Fatty acids and organic acids in human maternal serum during pregnancy and in umbilical cord blood (reversed-phase negative mode)

Blood was drawn from pregnant women in a Los Angeles birth cohort at each trimester and at delivery, and cord blood was collected from their newborns at birth. The cohort was set up to study how air pollution and other environmental exposures relate to placental function and birth outcomes. Acetonitrile extracts were profiled by untargeted reversed-phase chromatography and mass spectrometry in negative ion mode. Maternal and cord samples are combined here.

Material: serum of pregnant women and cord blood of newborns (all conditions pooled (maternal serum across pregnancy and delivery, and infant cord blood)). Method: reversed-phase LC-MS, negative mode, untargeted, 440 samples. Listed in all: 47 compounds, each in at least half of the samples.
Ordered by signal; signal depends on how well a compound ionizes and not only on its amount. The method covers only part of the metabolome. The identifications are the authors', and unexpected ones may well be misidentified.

Linoleic acid
Palmitic acid
Stearic acid
Uric acid
Palmitoleic acid
gamma-Linolenic acid
Docosahexaenoic acid
Myristic acid
Glutamine
Phenylalanine
Hypoxanthine
Histidine
Lysine
Tyrosine
Arginine
Heptadecanoic acid
Phenylacetic acid
Creatinine
Hippuric acid
Indoleacetaldehyde
3-Hydroxy-3-methylglutaric acid
Methionine
Serine
Arachidic acid
Cystine
Uridine
Xanthine
Mevalonic acid
Citrulline
2-Oxoglutaric acid
3-Methoxytyrosine
Aminoadipic acid
Glycocholic acid
Thyroxine
Cinnamic acid
Acetylglycine
Biliverdin
Retinoic acid
N-Acetylneuraminic acid
5-Hydroxyindoleacetic acid
Quinaldic acid
2-Oxoadipic acid
N-Acetylaspartic acid
N-Acetylglutamic acid
Caffeic acid
Ferulic acid
Ribose 5-phosphate

Free fatty acids lead the list, with linoleic, palmitic and stearic acids on top, followed by uric acid and then palmitoleic, gamma-linolenic, docosahexaenoic and myristic acids. This is expected, because long-chain acids ionize well in negative mode. Several amino acids follow, and diet-derived compounds such as hippuric, caffeic and ferulic acids appear lower down. The 440 samples include repeated draws from the same mothers across pregnancy and at delivery, plus cord blood, so they represent fewer individuals than samples.